# Plekhm1 (Pleckstrin homology domain-containing family M member 1) in Mus musculus

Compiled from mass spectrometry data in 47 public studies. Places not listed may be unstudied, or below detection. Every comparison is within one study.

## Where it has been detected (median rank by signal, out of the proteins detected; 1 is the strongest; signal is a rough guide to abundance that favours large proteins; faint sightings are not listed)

- IMG microglial cells — #2800 of 8100 (1 study)
- preosteoclasts — #2700 of 5600 (1 study)
- osteoclasts — #2300 of 3400 (1 study)
- bone marrow neutrophils — #2800 of 4200 (1 study)
- podocytes — #4000 of 7400 (1 study)
- immortalized bone marrow-derived macrophages — #3200 of 4900 (2 studies, 2300 to 4100)
- bone marrow-derived macrophages — #3700 of 6300 (6 studies, 1700 to 4900)
- embryonic fibroblasts — #4700 of 9000 (1 study)
- blood myeloid cells — #4000 of 6000 (1 study)
- colon epithelial cells — #4500 of 7700 (1 study)
- BV-2 cells — #4700 of 8100 (1 study)
- pancreatic cancer cells — #4400 of 7100 (1 study)
- liver — #4300 of 6500 (2 studies, 4200 to 4400)
- visceral adipose tissue — #5100 of 8700 (1 study)
- bone marrow inflammatory monocytes — #4500 of 6700 (1 study)
- subcutaneous adipose tissue — #5200 of 8700 (1 study)
- embryonic stem cells — #4900 of 7700 (2 studies, 4800 to 5000)
- lung — #4500 of 6600 (1 study)
- B cells — #4700 of 7000 (2 studies, 4400 to 5000)
- CD8+ T cells — #5000 of 7700 (1 study)
- gonadal white adipocytes — #5000 of 7600 (1 study)
- glomeruli — #5600 of 9700 (1 study)
- spinal cord macrophages — #5500 of 8400 (1 study)
- brown adipose tissue — #5500 of 7900 (1 study)
- blood progenitor cells — #5800 of 8300 (1 study)

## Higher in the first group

- splenic CD23+ B cells from mice, purified and stimulated in vitro; TLR9 ligand added vs none, in wild-type B cells stimulated with anti-IgM and anti-CD40: 1.5x (n=4)
- splenic CD23+ B cells from mice, purified and stimulated in vitro; TLR9 ligand added vs none, in Rock1 knockout B cells stimulated with anti-IgM and anti-CD40: 1.5x (n=4)
- cytoplasmic fraction of bone marrow cells from INR leukemic mice co-cultured with bone marrow endothelial cells; Compound 27 Elovl1 inhibitor (5 days) vs vehicle: 1.5x (n=3)
- decellularized extracellular matrix of colon from mice; DSS colitis day 10 vs healthy: 1.7x (n=5)
- EpCAM+ colonic epithelial cells sorted from distal colon of C57BL/6 mice; wild-type C. rodentium-attached cells (6 dpi) vs uninfected: 1.4x (n=3)
- EpCAM+ colonic epithelial cells sorted from distal colon of C57BL/6 mice; CRM12 C. rodentium-attached cells (6 dpi) vs uninfected: 1.4x (n=3)
- mouse embryonic fibroblast (MEF) cells; osmotic stress (sucrose 450 mosm/L, 24 h) vs control medium, both Bpgm knockdown: quantified only in siBPGM osmotic (n=5)
- pancreas of mice; cerulein-induced acute pancreatitis vs sham: 2x (n=6)
- spleen of C57BL/6J mice; 4 weeks vs 1 week of age: 1.5x (n=10)
- subcutaneous white adipose tissue of adult male C57BL/6 mice; high-fat diet in low responders vs control diet: 2.3x (n=5)

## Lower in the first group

- primary B cells from mouse lymph nodes, activated in culture; LPS + IL-4 stimulation vs naive: 2.5x (n=3)
- primary B cells from mouse lymph nodes; activated vs naive: 2x (n=3)
- CD19+ B cells sorted from lymph nodes of adult C57BL/6 mice; LPS and IL-4 (24 h) vs naive: 1.9x (n=3)
- B cells purified from lymph nodes of adult C57BL/6 mice; anti-CD40 (40 h) vs naive: 2.9x (n=3)
- B cells purified from lymph nodes of adult C57BL/6 mice; anti-IgM (40 h) vs naive: 11x (n=3)
- B cells purified from lymph nodes of adult C57BL/6 mice; anti-IgM + anti-CD40 (40 h) vs naive: 4.3x (n=3)
- B cells purified from lymph nodes of adult C57BL/6 mice; anti-IgM + anti-CD40 + IL-4 (40 h) vs naive: 7x (n=3)
- B cells purified from lymph nodes of adult C57BL/6 mice; anti-IgM + IL-4 (40 h) vs naive: 2.5x (n=3)
- bone marrow-derived macrophages differentiated in vitro with M-CSF from C57BL/6J mice; LPS (10 ng/ml, 24 h) vs untreated: 1.7x (n=4)
- immortalized adult-derived mouse microglial (IMG) cells; LPS (24 h) vs untreated, in wild type cells: 2x (n=3)
- immortalized adult-derived mouse microglial (IMG) cells; LPS (24 h) vs untreated, in Kdm5b knockout cells: 1.9x (n=3)
- immortalized mouse macrophages with CRISPR MARCKS knockout; LPS (24 h) vs untreated, in MARCKS knockout cells: 2.9x (n=3)
- mouse macrophages in culture; Neisseria OMVs (50 µg/mL, 24 h) vs PBS: 2.7x (n=3)
- allograft tumors of mouse melanoma cells grown in C57BL/6 mice; Ndufs4 knockout vs non-targeting control: 1.5x (n=4)
- oocyte-like cells (mini-oocytes) induced in culture from mouse embryonic stem cells vs fully grown oocytes collected from ovaries of mice; 4F mini-oocytes (day 21) vs in vivo fully grown oocytes: 2x (n=3)

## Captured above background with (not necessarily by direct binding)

- anti-HA pull-downs from immortalized mouse embryonic fibroblasts; LysoTag lysosome IP vs mock IP, VPS35 D620N: 15x (n=6)

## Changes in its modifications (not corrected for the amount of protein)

- S283 phosphorylation (Q7TSI1): mouse 3T3-L1 adipocytes differentiated in culture; insulin (100 nM, 10 min) vs no insulin, in control cells: quantified only in control insulin (n=6)
- S291 phosphorylation (Q7TSI1): mouse 3T3-L1 adipocytes differentiated in culture; insulin (100 nM, 10 min) vs no insulin, in control cells: 9.6x lower (n=6)
- S291 phosphorylation (Q7TSI1): mouse 3T3-L1 adipocytes differentiated in culture; dexamethasone vs untreated, both unstimulated: 2.6x lower (n=4)
- S291 phosphorylation (Q7TSI1): mouse 3T3-L1 adipocytes differentiated in culture; TNF vs untreated, both unstimulated: 2.5x lower (n=4)
- S433 phosphorylation (Q7TSI1): mouse 3T3-L1 adipocytes differentiated in culture; insulin (100 nM, 10 min) vs no insulin, in control cells: 83x higher (n=6)
- S433 phosphorylation (Q7TSI1): mouse 3T3-L1 adipocytes differentiated in culture; insulin (100 nM, 10 min) vs no insulin, in dexamethasone-treated cells: quantified only in dex insulin (n=4)
- S433 phosphorylation (Q7TSI1): mouse 3T3-L1 adipocytes differentiated in culture; insulin (100 nM, 10 min) vs no insulin, in MPQ-treated cells: 140x higher (n=4)
- S433 phosphorylation (Q7TSI1): mouse 3T3-L1 adipocytes differentiated in culture; insulin (100 nM, 10 min) vs no insulin, in antimycin A-treated cells: 91x higher (n=4); this study has 4 more such comparisons
- S433 phosphorylation (Q7TSI1): mouse Ba/F3 pro-B cells expressing JAK2; JAK2 V617F vs wild-type JAK2, both untreated: 1.5x higher (n=4)
- S433 phosphorylation (Q7TSI1): mouse Ba/F3 pro-B cells expressing JAK2; EPO vs untreated, wild-type JAK2: 1.9x higher (n=4)
- S433 phosphorylation (Q7TSI1): mouse Ba/F3 pro-B cells expressing JAK2; ruxolitinib and EPO vs EPO alone, wild-type JAK2: 4.1x lower (n=4)
- S433 phosphorylation (UID116232): mouse IB10 embryonic stem cells; 0.1 Gy X-rays vs unirradiated, 24 h after irradiation: 1.7x higher (n=6)
- S433 phosphorylation (Q7TSI1): isolated pancreatic islets of mice; norepinephrine (30 min) vs untreated: 1.3x higher (n=3)
- S436 phosphorylation (Q7TSI1): mouse 3T3-L1 adipocytes differentiated in culture; insulin (100 nM, 10 min) vs no insulin, in control cells: 6x higher (n=6)
- S436 phosphorylation (Q7TSI1): mouse 3T3-L1 adipocytes differentiated in culture; insulin (100 nM, 10 min) vs no insulin, in dexamethasone-treated cells: 5.6x higher (n=4)
- S436 phosphorylation (Q7TSI1): mouse Ba/F3 pro-B cells expressing JAK2; JAK2 V617F vs wild-type JAK2, both untreated: 1.6x higher (n=4)
- S436 phosphorylation (Q7TSI1): mouse Ba/F3 pro-B cells expressing JAK2; EPO vs untreated, wild-type JAK2: 2.1x higher (n=4)
- S436 phosphorylation (Q7TSI1): mouse Ba/F3 pro-B cells expressing JAK2; ruxolitinib and EPO vs EPO alone, wild-type JAK2: 4.3x lower (n=4)
- S436 phosphorylation (Q7TSI1): mouse embryonic stem cells (E14TG2a) differentiated towards epiblast-like cells; 30 min of epiblast-like cell induction vs untreated: 3.1x higher (n=4)
- S436 phosphorylation (UID116233): mouse IB10 embryonic stem cells; 0.1 Gy X-rays vs unirradiated, 24 h after irradiation: 1.7x higher (n=6)
- S466 phosphorylation (Q7TSI1): 3T3-L1 adipocytes differentiated in culture from fibroblasts; insulin stimulation vs no insulin, both untreated: quantified only in control insulin (n=4)
- S466 phosphorylation (Q7TSI1): mouse 3T3-L1 adipocytes differentiated in culture; chronic insulin vs untreated, both insulin-stimulated: 3.1x lower (n=4)
- S466 phosphorylation (Q7TSI1): mouse 3T3-L1 adipocytes differentiated in culture; dexamethasone vs untreated, both insulin-stimulated: 2x lower (n=4)
- S466 phosphorylation (Q7TSI1): mouse 3T3-L1 adipocytes differentiated in culture; TNF vs untreated, both insulin-stimulated: 1.8x lower (n=4)
- S466 phosphorylation (Q7TSI1): mouse Ba/F3 pro-B cells expressing JAK2; ruxolitinib and EPO vs EPO alone, wild-type JAK2: 1.9x lower (n=4)
- S466 phosphorylation (UID45522): mouse IB10 embryonic stem cells; 0.1 Gy X-rays vs unirradiated, 24 h after irradiation: 1.7x higher (n=6)
- S491 phosphorylation (Q7TSI1): mouse 3T3-L1 adipocytes differentiated in culture; chronic insulin vs untreated, both insulin-stimulated: 1.7x lower (n=4)
- S491 phosphorylation (Q7TSI1): mouse 3T3-L1 adipocytes differentiated in culture; TNF vs untreated, both insulin-stimulated: 1.5x lower (n=4)
- S491 phosphorylation (Q7TSI1): mouse 3T3-L1 adipocytes differentiated in culture; antimycin A vs untreated, both insulin-stimulated: 2.4x higher (n=4)
- S491 phosphorylation (Q7TSI1): mouse 3T3-L1 adipocytes differentiated in culture; chronic insulin vs untreated, both unstimulated: 2.5x lower (n=4); this study has 2 more such comparisons
- S491 phosphorylation (Q7TSI1): mouse Ba/F3 pro-B cells expressing JAK2; JAK2 V617F vs wild-type JAK2, both untreated: 2.6x lower (n=4)
- S491 phosphorylation (Q7TSI1): mouse Ba/F3 pro-B cells expressing JAK2 V617F; Ybx1 shRNA knockdown vs non-targeting shRNA: 1.7x lower (n=4)
- T435 phosphorylation (Q7TSI1): mouse 3T3-L1 adipocytes differentiated in culture; insulin (100 nM, 10 min) vs no insulin, in dexamethasone-treated cells: 63x higher (n=4)
- T435 phosphorylation (Q7TSI1): mouse 3T3-L1 adipocytes differentiated in culture; insulin (100 nM, 10 min) vs no insulin, in antimycin A-treated cells: 38x higher (n=4)
- T435 phosphorylation (Q7TSI1): mouse Ba/F3 pro-B cells expressing JAK2; ruxolitinib and EPO vs EPO alone, wild-type JAK2: 3.6x higher (n=4)